Title: Proteins in ribosome-enriched pellets from mouse thymus

Thymus from young adult male C57BL/6 mice was homogenized, and ribosomes were pelleted by ultracentrifugation through a sucrose cushion. The thymus is packed with developing T cells, and the crude pellet also carries abundant cytosolic and other co-sedimenting proteins.

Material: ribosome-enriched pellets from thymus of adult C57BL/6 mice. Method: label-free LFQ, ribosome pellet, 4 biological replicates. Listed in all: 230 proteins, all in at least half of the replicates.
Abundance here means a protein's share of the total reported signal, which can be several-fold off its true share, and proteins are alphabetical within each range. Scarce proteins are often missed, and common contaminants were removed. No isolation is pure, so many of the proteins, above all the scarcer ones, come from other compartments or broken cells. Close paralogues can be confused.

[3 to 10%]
- Actg1/Actb, Actin, cytoplasmic 2	usual location: cytoplasm and cytoskeleton

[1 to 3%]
- Fasn, Fatty acid synthase	usual location: cytoplasm and melanosome
- Hsp90ab1, Heat shock protein HSP 90-beta	usual location: cytoplasm and melanosome
- Hspa8, Heat shock cognate 71 kDa protein	usual location: cytoplasm and melanosome
- Ncl, Nucleolin	usual location: nucleus and nucleolus
- Rpl11, Large ribosomal subunit protein uL5	usual location: nucleus and nucleolus
- Rpl18, Large ribosomal subunit protein eL18	usual location: cytoplasm and cytosol
- Rpl23a, Large ribosomal subunit protein uL23	usual location: cytoplasm and nucleus
- Rpl6, Large ribosomal subunit protein eL6	usual location: cytoplasm and cytosol
- Rpl7, Large ribosomal subunit protein uL30	usual location: cytoplasm
- Rpl7a, Large ribosomal subunit protein eL8	usual location: cytoplasm
- Rps18, Small ribosomal subunit protein uS13	usual location: cytoplasm
- Rps25, Small ribosomal subunit protein eS25	usual location: cytoplasm
- Rps3, Small ribosomal subunit protein uS3	usual location: cytoplasm and nucleus
- Rps3a, Small ribosomal subunit protein eS1	usual location: cytoplasm and nucleus
- Rpsa, Small ribosomal subunit protein uS2	usual location: cell membrane and cytoplasm
- Tuba1c/Tuba1b, Tubulin alpha-1C chain	usual location: cytoplasm and cytoskeleton

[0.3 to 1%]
- Acly, ATP-citrate synthase	usual location: cytoplasm and cytosol
- Caprin1, Caprin-1	usual location: cytoplasm and cytoplasmic ribonucleoprotein granule
- Cct8, T-complex protein 1 subunit theta	usual location: cytoplasm and cytoskeleton
- Eef1a1, Elongation factor 1-alpha 1	usual location: cytoplasm and nucleus
- Eef2, Elongation factor 2	usual location: cytoplasm and nucleus
- Eif3c, Eukaryotic translation initiation factor 3 subunit C	usual location: cytoplasm
- Eno1, Alpha-enolase	usual location: cytoplasm and cell membrane
- Gapdh, Glyceraldehyde-3-phosphate dehydrogenase	usual location: cytoplasm and cytosol
- H1-2, Histone H1.2	usual location: nucleus and chromosome
- H2ac20/Hist2h2aa1/H2ac21, Histone H2A type 2-C	usual location: nucleus and chromosome
- H3-3a/H3c2/H3c1/…, Histone H3.3	usual location: nucleus and chromosome
- H4c1, Histone H4	usual location: nucleus and chromosome
- Hist1h2bp/H2bc12/H2bc4/…, Histone H2B type 1-P	usual location: nucleus and chromosome
- Lcp1, Plastin-2	usual location: cytoplasm and cytoskeleton
- Myh9, Myosin-9	usual location: cytoplasm and cytoskeleton
- Pa2g4, Proliferation-associated protein 2G4	usual location: cytoplasm and nucleus
- Pabpc1, Polyadenylate-binding protein 1	usual location: cytoplasm and stress granule
- Pkm, Pyruvate kinase PKM	usual location: cytoplasm and nucleus
- Psma7/Psma8, Proteasome subunit alpha type-7	usual location: cytoplasm and nucleus
- Ptbp1, Polypyrimidine tract-binding protein 1	usual location: nucleus
- Ptma, Prothymosin alpha	usual location: nucleus
- Rack1, Small ribosomal subunit protein RACK1	usual location: cell membrane and cytoplasm
- Rpl10a, Large ribosomal subunit protein uL1	usual location: cytoplasm
- Rpl12, Large ribosomal subunit protein uL11	usual location: cytoplasm
- Rpl13, Large ribosomal subunit protein eL13	usual location: cytoplasm
- Rpl13a, Large ribosomal subunit protein uL13	usual location: cytoplasm
- Rpl14, Large ribosomal subunit protein eL14	usual location: cytoplasm
- Rpl19, Large ribosomal subunit protein eL19	usual location: cytoplasm
- Rpl21, Large ribosomal subunit protein eL21	usual location: cytoplasm and cytosol
- Rpl22, Large ribosomal subunit protein eL22	usual location: cytoplasm
- Rpl23, Large ribosomal subunit protein uL14	usual location: cytoplasm
- Rpl24, Large ribosomal subunit protein eL24	usual location: cytoplasm
- Rpl27, Large ribosomal subunit protein eL27	usual location: cytoplasm and cytosol
- Rpl28, Large ribosomal subunit protein eL28	usual location: cytoplasm
- Rpl29, Large ribosomal subunit protein eL29	usual location: cytoplasm
- Rpl3, Large ribosomal subunit protein uL3	usual location: nucleus and nucleolus
- Rpl30, Large ribosomal subunit protein eL30	usual location: cytoplasm
- Rpl34, Large ribosomal subunit protein eL34	usual location: cytoplasm and cytosol
- Rpl35a, Large ribosomal subunit protein eL33	usual location: cytoplasm
- Rpl38, Large ribosomal subunit protein eL38	usual location: cytoplasm
- Rpl4, Large ribosomal subunit protein uL4	usual location: cytoplasm
- Rpl5, Large ribosomal subunit protein uL18	usual location: cytoplasm and nucleus
- Rpl8, Large ribosomal subunit protein uL2	usual location: cytoplasm
- Rpl9, Large ribosomal subunit protein uL6	usual location: cytoplasm
- Rplp0, Large ribosomal subunit protein uL10	usual location: nucleus and cytoplasm
- Rplp2, Large ribosomal subunit protein P2
- Rps14, Small ribosomal subunit protein uS11	usual location: cytoplasm and nucleus
- Rps16, Small ribosomal subunit protein uS9	usual location: cytoplasm and nucleus
- Rps17, Small ribosomal subunit protein eS17	usual location: cytoplasm and nucleus
- Rps19, Small ribosomal subunit protein eS19	usual location: cytoplasm and nucleus
- Rps2, Small ribosomal subunit protein uS5	usual location: cytoplasm and nucleus
- Rps21, Small ribosomal subunit protein eS21	usual location: cytoplasm and cytosol
- Rps23, Small ribosomal subunit protein uS12	usual location: cytoplasm and cytosol
- Rps26, Small ribosomal subunit protein eS26	usual location: cytoplasm and cytosol
- Rps27a/Uba52/Ubb/…, Ubiquitin-ribosomal protein eS31 fusion protein	usual location: cytoplasm and nucleus
- Rps28, Small ribosomal subunit protein eS28	usual location: cytoplasm and cytosol
- Rps6, Small ribosomal subunit protein eS6	usual location: cytoplasm and nucleus
- Rps7, Small ribosomal subunit protein eS7	usual location: cytoplasm and cytoskeleton
- Rps8, Small ribosomal subunit protein eS8	usual location: cytoplasm and membrane
- Rps9, Small ribosomal subunit protein uS4	usual location: cytoplasm and nucleus
- Serbp1, SERPINE1 mRNA-binding protein 1	usual location: cytoplasm and nucleus
- Tkt, Transketolase
- Tubb2a, Tubulin beta-2A chain	usual location: cytoplasm and cytoskeleton
- Tubb4b, Tubulin beta-4B chain	usual location: cytoplasm and cytoskeleton
- Tubb5, Tubulin beta-5 chain	usual location: cytoplasm and cytoskeleton
- Uba1, Ubiquitin-like modifier-activating enzyme 1	usual location: cytoplasm and mitochondrion
- Vcp, Transitional endoplasmic reticulum ATPase	usual location: cytoplasm and cytosol
- Ywhae, 14-3-3 protein epsilon	usual location: nucleus and cytoplasm
- Ywhaz, 14-3-3 protein zeta/delta	usual location: cytoplasm and melanosome

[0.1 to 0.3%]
- Aldoa, Fructose-bisphosphate aldolase A	usual location: cytoplasm and myofibril
- Anxa2, Annexin A2	usual location: secreted and extracellular space
- Anxa5, Annexin A5
- Cap1, Adenylyl cyclase-associated protein 1	usual location: cell membrane
- Cct2, T-complex protein 1 subunit beta	usual location: cytoplasm
- Cct4, T-complex protein 1 subunit delta	usual location: cytoplasm and melanosome
- Cct6a, T-complex protein 1 subunit zeta	usual location: cytoplasm
- Cfl1, Cofilin-1	usual location: nucleus and cytoplasm
- Cltc, Clathrin heavy chain 1	usual location: cytoplasmic vesicle membrane and membrane
- Coro1a, Coronin-1A	usual location: cytoplasm and cytoskeleton
- Ddx5, Probable ATP-dependent RNA helicase DDX5	usual location: nucleus and nucleolus
- Ddx6, Probable ATP-dependent RNA helicase DDX6	usual location: cytoplasm and p-body
- Dock2, Dedicator of cytokinesis protein 2	usual location: endomembrane system and cytoplasm
- Dpysl2, Dihydropyrimidinase-related protein 2	usual location: cytoplasm and cytosol
- Eef1d, Elongation factor 1-delta	usual location: nucleus
- Eef1g, Elongation factor 1-gamma
- Eif3a, Eukaryotic translation initiation factor 3 subunit A	usual location: cytoplasm and cytoskeleton
- Eif3b, Eukaryotic translation initiation factor 3 subunit B	usual location: cytoplasm and stress granule
- Eif3d, Eukaryotic translation initiation factor 3 subunit D	usual location: cytoplasm
- Eif3e, Eukaryotic translation initiation factor 3 subunit E	usual location: cytoplasm and nucleus
- Eif3l, Eukaryotic translation initiation factor 3 subunit L	usual location: cytoplasm
- Eprs1, Bifunctional glutamate/proline--tRNA ligase	usual location: cytoplasm and cytosol
- Ezr, Ezrin	usual location: apical cell membrane and cell projection
- Fau, Ubiquitin-like FUBI-ribosomal protein eS30 fusion protein	usual location: nucleus and cytoplasm
- Fmr1, Fragile X messenger ribonucleoprotein 1	usual location: cytoplasm and cytoplasmic ribonucleoprotein granule
- Gnai2, Guanine nucleotide-binding protein G(i) subunit alpha-2	usual location: cytoplasm and cytoskeleton
- H1-4, Histone H1.4	usual location: nucleus and chromosome
- H1-5, Histone H1.5	usual location: nucleus and chromosome
- H2ac12/H2aj/H2ac15/…, Histone H2A type 1-H	usual location: nucleus and chromosome
- Hnrnpa2b1, Heterogeneous nuclear ribonucleoproteins A2/B1	usual location: nucleus and nucleoplasm
- Hnrnpab, Heterogeneous nuclear ribonucleoprotein A/B	usual location: nucleus and cytoplasm
- Hnrnpk, Heterogeneous nuclear ribonucleoprotein K	usual location: cytoplasm and nucleus
- Hnrnpm, Heterogeneous nuclear ribonucleoprotein M	usual location: nucleus
- Hnrnpr, Heterogeneous nuclear ribonucleoprotein R
- Hnrnpu, Heterogeneous nuclear ribonucleoprotein U	usual location: nucleus and chromosome
- Hsp90b1, Endoplasmin	usual location: endoplasmic reticulum and sarcoplasmic reticulum lumen
- Hspa5, Endoplasmic reticulum chaperone BiP	usual location: endoplasmic reticulum and melanosome
- Ighm, Immunoglobulin heavy constant mu	usual location: secreted and cell membrane
- Ilf2, Interleukin enhancer-binding factor 2	usual location: nucleus and nucleolus
- Kars1, Lysine--tRNA ligase	usual location: cytoplasm and cytosol
- Krt18, Keratin, type I cytoskeletal 18	usual location: nucleus and cytoplasm
- Krt8, Keratin, type II cytoskeletal 8	usual location: cytoplasm and nucleus
- Larp1, La-related protein 1	usual location: cytoplasm and cytoplasmic granule
- Ldha, L-lactate dehydrogenase A chain	usual location: cytoplasm
- Msn, Moesin	usual location: cell membrane and cytoplasm
- Mthfd1, C-1-tetrahydrofolate synthase, cytoplasmic	usual location: cytoplasm
- Mvp, Major vault protein	usual location: cytoplasm and nucleus
- Naca, Nascent polypeptide-associated complex subunit alpha, muscle-specific form	usual location: cytoplasm and nucleus
- Npm1, Nucleophosmin	usual location: nucleus and nucleolus
- Nsfl1c, NSFL1 cofactor p47	usual location: nucleus and Golgi
- Pfn1, Profilin-1	usual location: cytoplasm and cytoskeleton
- Ppia, Peptidyl-prolyl cis-trans isomerase A	usual location: cytoplasm and secreted
- Psma1, Proteasome subunit alpha type-1	usual location: cytoplasm and nucleus
- Psmb1, Proteasome subunit beta type-1	usual location: cytoplasm and nucleus
- Psmb2, Proteasome subunit beta type-2	usual location: cytoplasm and nucleus
- Psmb4, Proteasome subunit beta type-4	usual location: cytoplasm and nucleus
- Psmb6, Proteasome subunit beta type-6	usual location: cytoplasm and nucleus
- Ran, GTP-binding nuclear protein Ran	usual location: nucleus and cytoplasm
- Rpl15, Large ribosomal subunit protein eL15	usual location: cytoplasm
- Rpl17, Large ribosomal subunit protein uL22	usual location: cytoplasm
- Rpl26, Large ribosomal subunit protein uL24	usual location: cytoplasm
- Rpl27a, Large ribosomal subunit protein uL15	usual location: cytoplasm
- Rpl35, Large ribosomal subunit protein uL29	usual location: cytoplasm
- Rpl36, Large ribosomal subunit protein eL36	usual location: cytoplasm and cytosol
- Rpl37a, Large ribosomal subunit protein eL43	usual location: cytoplasm
- Rps11, Small ribosomal subunit protein uS17	usual location: cytoplasm and nucleus
- Rps13, Small ribosomal subunit protein uS15	usual location: cytoplasm and nucleus
- Rps15, Small ribosomal subunit protein uS19	usual location: cytoplasm
- Rps15a, Small ribosomal subunit protein uS8	usual location: cytoplasm and nucleus
- Rps20, Small ribosomal subunit protein uS10	usual location: cytoplasm
- Rps24, Small ribosomal subunit protein eS24	usual location: cytoplasm and nucleus
- Rps4x, Small ribosomal subunit protein eS4	usual location: cytoplasm and nucleus
- Rps5, Small ribosomal subunit protein uS7	usual location: cytoplasm and nucleus
- Set, Protein SET	usual location: cytoplasm and cytosol
- Stip1, Stress-induced-phosphoprotein 1	usual location: cytoplasm and nucleus
- Stmn1, Stathmin	usual location: cytoplasm and cytoskeleton
- Tcp1, T-complex protein 1 subunit alpha	usual location: cytoplasm and cytosol
- Tmsb4x, Thymosin beta-4	usual location: cytoplasm and cytoskeleton
- Tpi1, Triosephosphate isomerase	usual location: cytoplasm
- Trim28, Transcription intermediary factor 1-beta	usual location: nucleus
- Vars1, Valine--tRNA ligase
- Vim, Vimentin	usual location: cytoplasm and cytoskeleton
- Ywhag, 14-3-3 protein gamma	usual location: cytoplasm and cytosol

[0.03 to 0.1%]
- Aco2, Aconitate hydratase, mitochondrial	usual location: mitochondrion
- Aldh2, Aldehyde dehydrogenase, mitochondrial	usual location: mitochondrion
- Alyref/Alyref2, THO complex subunit 4	usual location: nucleus and cytoplasm
- Arpc1b, Actin-related protein 2/3 complex subunit 1B	usual location: cytoplasm and cytoskeleton
- Arpc3, Actin-related protein 2/3 complex subunit 3	usual location: cytoplasm and cytoskeleton
- Atp5f1b, ATP synthase F(1) complex catalytic subunit beta, mitochondrial	usual location: mitochondrion
- Atp6v1a, V-type proton ATPase catalytic subunit A	usual location: cytoplasm and cytosol
- C1qc, Complement C1q subcomponent subunit C	usual location: secreted and cell surface
- Cct5, T-complex protein 1 subunit epsilon	usual location: cytoplasm and cytoskeleton
- Ces1d, Carboxylesterase 1D	usual location: endoplasmic reticulum and cytoplasm
- Clic1, Chloride intracellular channel protein 1	usual location: nucleus and cytoplasm
- Clta, Clathrin light chain A	usual location: cytoplasmic vesicle membrane and membrane
- Dars1, Aspartate--tRNA ligase, cytoplasmic	usual location: cytoplasm
- Dctn2, Dynactin subunit 2	usual location: cytoplasm and cytoskeleton
- Decr1, 2,4-dienoyl-CoA reductase [(3E)-enoyl-CoA-producing], mitochondrial	usual location: mitochondrion
- Dhx15, ATP-dependent RNA helicase DHX15	usual location: nucleus and nucleolus
- Drg1, Developmentally-regulated GTP-binding protein 1	usual location: nucleus and cytoplasm
- Dynlrb1, Dynein light chain roadblock-type 1	usual location: cytoplasm and cytoskeleton
- Eef1b, Elongation factor 1-beta
- Eif2s1, Eukaryotic translation initiation factor 2 subunit 1	usual location: cytoplasm and stress granule
- Eif3f, Eukaryotic translation initiation factor 3 subunit F	usual location: cytoplasm
- Eif3h, Eukaryotic translation initiation factor 3 subunit H	usual location: cytoplasm
- Eif3i, Eukaryotic translation initiation factor 3 subunit I	usual location: cytoplasm
- Eif4b, Eukaryotic translation initiation factor 4B
- FAM120A, Constitutive coactivator of PPAR-gamma-like protein 1	usual location: cytoplasm and cell membrane
- Flna, Filamin-A	usual location: cytoplasm and cell cortex
- G3bp1, Ras GTPase-activating protein-binding protein 1	usual location: cytoplasm and cytosol
- Gsn, Gelsolin	usual location: cytoplasm and cytoskeleton
- Gstp1/Gstp2, Glutathione S-transferase P 1	usual location: cytoplasm and mitochondrion
- Hnrnph1, Heterogeneous nuclear ribonucleoprotein H	usual location: nucleus and nucleoplasm
- Hspd1, 60 kDa heat shock protein, mitochondrial	usual location: mitochondrion
- Luc7l2, Putative RNA-binding protein Luc7-like 2	usual location: nucleus and nucleoplasm
- Mdh2, Malate dehydrogenase, mitochondrial	usual location: mitochondrion
- Me1, NADP-dependent malic enzyme	usual location: cytoplasm
- Mif, Macrophage migration inhibitory factor	usual location: secreted and cytoplasm
- Myl6, Myosin light polypeptide 6
- Nap1l1, Nucleosome assembly protein 1-like 1	usual location: nucleus and cytoplasm
- Pebp1, Phosphatidylethanolamine-binding protein 1	usual location: cytoplasm
- Prdx6, Peroxiredoxin-6	usual location: cytoplasm and lysosome
- Psma4, Proteasome subunit alpha type-4	usual location: cytoplasm and nucleus
- Psma5, Proteasome subunit alpha type-5	usual location: cytoplasm and nucleus
- Psmb10, Proteasome subunit beta type-10	usual location: cytoplasm and nucleus
- Psmc2, 26S proteasome regulatory subunit 7	usual location: cytoplasm
- Rars1, Arginine--tRNA ligase, cytoplasmic	usual location: cytoplasm and cytosol
- Rpl31, Large ribosomal subunit protein eL31	usual location: cytoplasm
- Rpl36a, Large ribosomal subunit protein eL42	usual location: cytoplasm
- Rps12, Small ribosomal subunit protein eS12	usual location: nucleus and nucleolus
- Rtcb, RNA-splicing ligase RtcB homolog	usual location: nucleus and cytoplasm
- Ruvbl2, RuvB-like 2	usual location: nucleus and nucleoplasm
- Snd1, Staphylococcal nuclease domain-containing protein 1	usual location: cytoplasm and nucleus
- Son, Protein SON	usual location: nucleus
- Taldo1, Transaldolase	usual location: nucleus and cytoplasm
- Tln1, Talin-1	usual location: cell projection and ruffle membrane
- Ywhaq, 14-3-3 protein theta	usual location: cytoplasm

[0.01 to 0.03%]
- Capza1, F-actin-capping protein subunit alpha-1	usual location: cytoplasm and cytoskeleton
- Edc4, Enhancer of mRNA-decapping protein 4	usual location: cytoplasm and p-body
- Nme2, Nucleoside diphosphate kinase B	usual location: cytoplasm and cell projection
- Ptms, Parathymosin
- Purb, Transcriptional regulator protein Pur-beta	usual location: nucleus
- Snrpf, Small nuclear ribonucleoprotein F	usual location: cytoplasm and cytosol
- Ubap2l, Ubiquitin-associated protein 2-like	usual location: nucleus and chromosome

Apart from ribosomal proteins, nucleolin, proliferation-associated protein 2G4, PTB and histones point to the highly proliferative lymphocyte population. The four replicates come from two mice.